Glycosyltransferase (IF7GT5), Glycine max

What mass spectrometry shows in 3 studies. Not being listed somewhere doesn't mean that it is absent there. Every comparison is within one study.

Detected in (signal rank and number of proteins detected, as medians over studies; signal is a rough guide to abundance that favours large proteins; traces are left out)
  alternative protein food — #1300 of 4300 (1 study)
  seed — #1400 of 3500 (1 study)
  root — #2300 of 5500 (1 study)